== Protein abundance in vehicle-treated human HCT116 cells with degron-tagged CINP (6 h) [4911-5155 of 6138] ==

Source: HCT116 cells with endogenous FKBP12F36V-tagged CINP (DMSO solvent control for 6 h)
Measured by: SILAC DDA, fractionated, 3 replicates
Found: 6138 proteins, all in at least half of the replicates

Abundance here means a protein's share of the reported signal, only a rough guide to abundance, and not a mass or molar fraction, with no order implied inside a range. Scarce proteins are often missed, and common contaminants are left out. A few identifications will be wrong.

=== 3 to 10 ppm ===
ABCA2 (ATP-binding cassette sub-family A member 2)
ABCC2 (ATP-binding cassette sub-family C member 2)
ABCD1 (ATP-binding cassette sub-family D member 1)
ABL1 (Tyrosine-protein kinase ABL1)
ABR (Active breakpoint cluster region-related protein)
ACAD8 (Isobutyryl-CoA dehydrogenase, mitochondrial)
ACOT11 (Acyl-coenzyme A thioesterase 11)
ACOT8 (Acyl-coenzyme A thioesterase 8)
ADCK1 (AarF domain-containing protein kinase 1)
AGAP3 (Arf-GAP with GTPase, ANK repeat and PH domain-containing protein 3)
AKAP11 (A-kinase anchor protein 11)
ALAD (Delta-aminolevulinic acid dehydratase)
ALKBH4 (Alpha-ketoglutarate-dependent dioxygenase alkB homolog 4)
AMBRA1 (Activating molecule in BECN1-regulated autophagy protein 1)
ANKRD39 (Ankyrin repeat domain-containing protein 39)
ANO6 (Anoctamin-6)
ARAF (Serine/threonine-protein kinase A-Raf)
ARAP3 (Arf-GAP with Rho-GAP domain, ANK repeat and PH domain-containing protein 3)
ARB2A (Cotranscriptional regulator ARB2A)
ARMH3 (Armadillo-like helical domain-containing protein 3)
AVEN (Cell death regulator Aven)
BAP1 (Ubiquitin carboxyl-terminal hydrolase BAP1)
BBX (HMG box transcription factor BBX)
BEND3 (BEN domain-containing protein 3)
BLTP3B (Bridge-like lipid transfer protein family member 3B)
BUD13 (BUD13 homolog)
C18orf32 (UPF0729 protein C18orf32)
C19orf47 (Uncharacterized protein C19orf47)
CAPN7 (Calpain-7)
CCDC127 (Coiled-coil domain-containing protein 127)
CD55 (Complement decay-accelerating factor)
CDC42EP2 (Cdc42 effector protein 2)
CDK6 (Cyclin-dependent kinase 6)
CDKAL1 (Threonylcarbamoyladenosine tRNA methylthiotransferase)
CETN3 (Centrin-3)
CHID1 (Chitinase domain-containing protein 1)
CIBAR1 (CBY1-interacting BAR domain-containing protein 1)
CISD3 (CDGSH iron-sulfur domain-containing protein 3, mitochondrial)
CKS2 (Cyclin-dependent kinases regulatory subunit 2)
CLDN3 (Claudin-3)
CLN6 (Ceroid-lipofuscinosis neuronal protein 6)
CMTR1 (Cap-specific mRNA (nucleoside-2'-O-)-methyltransferase 1)
CRTC2 (CREB-regulated transcription coactivator 2)
DDX19B (ATP-dependent RNA helicase DDX19B)
DHRS11 (Dehydrogenase/reductase SDR family member 11)
DICER1 (Endoribonuclease Dicer)
DIP2A (Disco-interacting protein 2 homolog A)
DNAAF10 (Dynein axonemal assembly factor 10)
DNAH1 (Dynein axonemal heavy chain 1)
DTNB/DTNA (Dystrobrevin beta)
DTNBP1 (Dysbindin)
E2F4 (Transcription factor E2F4)
ECD (Protein ecdysoneless homolog)
EIF4EBP2 (Eukaryotic translation initiation factor 4E-binding protein 2)
EMC4 (ER membrane protein complex subunit 4)
EPDR1 (Mammalian ependymin-related protein 1)
EPG5 (Ectopic P granules protein 5 homolog)
EPS8L1 (Epidermal growth factor receptor kinase substrate 8-like protein 1)
ERBB2 (Receptor tyrosine-protein kinase erbB-2)
ERCC1 (DNA excision repair protein ERCC-1)
ERICH1 (Glutamate-rich protein 1)
ERLEC1 (Endoplasmic reticulum lectin 1)
ESCO2 (N-acetyltransferase ESCO2)
FARP1 (FERM, ARHGEF and pleckstrin domain-containing protein 1)
FCHO2 (F-BAR domain only protein 2)
FHIP1B (FHF complex subunit HOOK-interacting protein 1B)
FHL3 (Four and a half LIM domains protein 3)
FLVCR1 (Choline/ethanolamine transporter FLVCR1)
FOSL2 (Fos-related antigen 2)
FYTTD1 (UAP56-interacting factor)
GABPB1 (GA-binding protein subunit beta-1)
GCHFR (GTP cyclohydrolase 1 feedback regulatory protein)
GEMIN2 (Gem-associated protein 2)
GPAT4 (Glycerol-3-phosphate acyltransferase 4)
GPC4 (Glypican-4)
GPRC5C (G-protein coupled receptor family C group 5 member C)
GRK6 (G protein-coupled receptor kinase 6)
GSTCD (Glutathione S-transferase C-terminal domain-containing protein)
GTF2A2 (Transcription initiation factor IIA subunit 2)
HAUS4 (HAUS augmin-like complex subunit 4)
HAX1 (HCLS1-associated protein X-1)
HERC1 (Probable E3 ubiquitin-protein ligase HERC1)
HIKESHI (Protein Hikeshi)
HMGN2 (Non-histone chromosomal protein HMG-17)
HSD17B7 (3-keto-steroid reductase/17-beta-hydroxysteroid dehydrogenase 7)
HTT (Huntingtin)
IGSF3 (Immunoglobulin superfamily member 3)
IMPACT (Protein IMPACT)
ING1 (Inhibitor of growth protein 1)
ITGB5 (Integrin beta-5)
KAT6A (Histone acetyltransferase KAT6A)
KAT8 (Histone acetyltransferase KAT8)
KNSTRN (Small kinetochore-associated protein)
LACTB (Serine beta-lactamase-like protein LACTB, mitochondrial)
LAMB1 (Laminin subunit beta-1)
LIN54 (Protein lin-54 homolog)
LIN9 (Protein lin-9 homolog)
LPCAT4 (Lysophospholipid acyltransferase LPCAT4)
LPGAT1 (Acyl-CoA:lysophosphatidylglycerol acyltransferase 1)
LRRC8A (Volume-regulated anion channel subunit LRRC8A)
MAP4K3 (Mitogen-activated protein kinase kinase kinase kinase 3)
MCFD2 (Multiple coagulation factor deficiency protein 2)
MED21 (Mediator of RNA polymerase II transcription subunit 21)
MEF2D (Myocyte-specific enhancer factor 2D)
MEN1 (Menin)
METTL2A (tRNA N(3)-cytidine methyltransferase METTL2A)
MGAT2 (Alpha-1,6-mannosyl-glycoprotein 2-beta-N-acetylglucosaminyltransferase)
MGST3 (Glutathione S-transferase 3, mitochondrial)
MICAL2 ([F-actin]-monooxygenase MICAL2)
MICALL1 (MICAL-like protein 1)
MKLN1 (Muskelin)
MLKL (Mixed lineage kinase domain-like protein)
MLX (Max-like protein X)
MLXIPL (Carbohydrate-responsive element-binding protein)
MMACHC (Cyanocobalamin reductase / alkylcobalamin dealkylase)
MRPL54 (Large ribosomal subunit protein mL54)
MSI1 (RNA-binding protein Musashi homolog 1)
MSRB2 (Methionine-R-sulfoxide reductase B2, mitochondrial)
MTMR1 (Phosphatidylinositol-3-phosphate phosphatase MTMR1)
MTRES1 (Mitochondrial transcription rescue factor 1)
NAT1 (Arylamine N-acetyltransferase 1)
NBN (Nibrin)
NCAM1 (Neural cell adhesion molecule 1)
NCKIPSD (NCK-interacting protein with SH3 domain)
NEBL (Nebulette)
NGRN (Neugrin)
NHEJ1 (Non-homologous end-joining factor 1)
NHSL1 (NHS-like protein 1)
NKAPD1 (Uncharacterized protein NKAPD1)
NKIRAS1 (NF-kappa-B inhibitor-interacting Ras-like protein 1)
NLRX1 (NLR family member X1)
NPEPL1 (Probable aminopeptidase NPEPL1)
NRGN (Neurogranin)
NSMCE3 (Non-structural maintenance of chromosomes element 3 homolog)
NUDT16 (U8 snoRNA-decapping enzyme)
OGDHL (2-oxoglutarate dehydrogenase-like, mitochondrial)
OSGEP (tRNA N6-adenosine threonylcarbamoyltransferase)
PDCD2 (Programmed cell death protein 2)
PGS1 (CDP-diacylglycerol--glycerol-3-phosphate 3-phosphatidyltransferase, mitochondrial)
PHF20L1 (PHD finger protein 20-like protein 1)
PHF8 (Histone lysine demethylase PHF8)
PIGT (GPI-anchor transamidase component PIGT)
PIK3R1 (Phosphatidylinositol 3-kinase regulatory subunit alpha)
PLEKHA6 (Pleckstrin homology domain-containing family A member 6)
PLEKHG3 (Pleckstrin homology domain-containing family G member 3)
PPDPF (Pancreatic progenitor cell differentiation and proliferation factor)
PPP1CC (Serine/threonine-protein phosphatase PP1-gamma catalytic subunit)
PPP2R5A (Serine/threonine-protein phosphatase 2A 56 kDa regulatory subunit alpha isoform)
PRDM10 (PR domain zinc finger protein 10)
PRDM16 (Histone-lysine N-methyltransferase PRDM16)
PRKCA (Protein kinase C alpha type)
PROM1 (Prominin-1)
PRR14 (Proline-rich protein 14)
PRUNE1 (Exopolyphosphatase PRUNE1)
PRXL2A (Peroxiredoxin-like 2A)
PTDSS2 (Phosphatidylserine synthase 2)
QSER1 (Glutamine and serine-rich protein 1)
RAB6B (Ras-related protein Rab-6B)
RASSF2 (Ras association domain-containing protein 2)
RBBP9 (Serine hydrolase RBBP9)
RBMX2 (RNA-binding motif protein, X-linked 2)
REPIN1 (DNA-binding protein REPIN1)
RETREG3 (Reticulophagy regulator 3)
RHBDF2 (Inactive rhomboid protein 2)
RIPK2 (Receptor-interacting serine/threonine-protein kinase 2)
RNF169 (E3 ubiquitin-protein ligase RNF169)
RPLP1 (Large ribosomal subunit protein P1)
RPS6KA4 (Ribosomal protein S6 kinase alpha-4)
RRAGA/RRAGB (Ras-related GTP-binding protein A)
RSRC1 (Serine/Arginine-related protein 53)
RYBP (RING1 and YY1-binding protein)
SAFB2 (Scaffold attachment factor B2)
SAPCD2 (Suppressor APC domain-containing protein 2)
SDF2 (Stromal cell-derived factor 2)
SERGEF (Secretion-regulating guanine nucleotide exchange factor)
SH2D3A (SH2 domain-containing protein 3A)
SHROOM3 (Protein Shroom3)
SIRPA/SIRPB1 (Tyrosine-protein phosphatase non-receptor type substrate 1)
SIRT3 (NAD-dependent protein deacetylase sirtuin-3, mitochondrial)
SIX4 (Homeobox protein SIX4)
SLC25A17 (Peroxisomal membrane protein PMP34)
SLC25A25 (Mitochondrial adenyl nucleotide antiporter SLC25A25)
SLC39A14 (Metal cation symporter ZIP14)
SLC7A1 (High affinity cationic amino acid transporter 1)
SMAGP (Small cell adhesion glycoprotein)
SMTN (Smoothelin)
SNUPN (Snurportin-1)
SNX30 (Sorting nexin-30)
SOWAHB (Ankyrin repeat domain-containing protein SOWAHB)
STEAP3 (Metalloreductase STEAP3)
STIM2 (Stromal interaction molecule 2)
STK25 (Serine/threonine-protein kinase 25)
STRIP1 (Striatin-interacting protein 1)
STX2 (Syntaxin-2)
TAB2 (TGF-beta-activated kinase 1 and MAP3K7-binding protein 2)
TAF8 (Transcription initiation factor TFIID subunit 8)
TANGO6 (Transport and Golgi organization protein 6 homolog)
TAX1BP1 (Tax1-binding protein 1)
TBC1D1 (TBC1 domain family member 1)
TBCEL (Tubulin-specific chaperone cofactor E-like protein)
TDRD3 (Tudor domain-containing protein 3)
TEAD1 (Transcriptional enhancer factor TEF-1)
TFAP2A/TFAP2E (Transcription factor AP-2-alpha)
TFAP4 (Transcription factor AP-4)
THEM4 (Acyl-coenzyme A thioesterase THEM4)
TIMM22 (Mitochondrial import inner membrane translocase subunit Tim22)
TMEM106B (Transmembrane protein 106B)
TMEM14C (Transmembrane protein 14C)
TMEM237 (Transmembrane protein 237)
TMEM50A (Transmembrane protein 50A)
TMT1B (Thiol S-methyltransferase TMT1B)
TMUB2 (Transmembrane and ubiquitin-like domain-containing protein 2)
TNIK (TRAF2 and NCK-interacting protein kinase)
TNRC6B (Trinucleotide repeat-containing gene 6B protein)
TOR3A (Torsin-3A)
TP53 (Cellular tumor antigen p53)
TPPP (Tubulin polymerization-promoting protein)
TRADD (Tumor necrosis factor receptor type 1-associated DEATH domain protein)
TRIM41 (E3 ubiquitin-protein ligase TRIM41)
TRUB2 (Pseudouridylate synthase TRUB2, mitochondrial)
TSC22D2 (TSC22 domain family protein 2)
TSEN54 (tRNA-splicing endonuclease subunit Sen54)
TUBGCP6 (Gamma-tubulin complex component 6)
UBL7 (Ubiquitin-like protein 7)
UNC93B1 (Protein unc-93 homolog B1)
USP33 (Ubiquitin carboxyl-terminal hydrolase 33)
USP4 (Ubiquitin carboxyl-terminal hydrolase 4)
USP47 (Ubiquitin carboxyl-terminal hydrolase 47)
UXS1 (UDP-glucuronic acid decarboxylase 1)
VANGL1 (Vang-like protein 1)
VPS13A (Intermembrane lipid transfer protein VPS13A)
VPS26C (Vacuolar protein sorting-associated protein 26C)
VPS52 (Vacuolar protein sorting-associated protein 52 homolog)
WDR91 (WD repeat-containing protein 91)
WNK2 (Serine/threonine-protein kinase WNK2)
WRAP53 (Telomerase Cajal body protein 1)
XRCC3 (DNA repair protein XRCC3)
ZBTB7B (Zinc finger and BTB domain-containing protein 7B)
ZC3H7A (Zinc finger CCCH domain-containing protein 7A)
ZNF114 (Zinc finger protein 114)
ZNF592 (Zinc finger protein 592)
ZNF609 (Zinc finger protein 609)
ZNF644 (Zinc finger protein 644)
ZNF740 (Zinc finger protein 740)
ZNHIT3 (Zinc finger HIT domain-containing protein 3)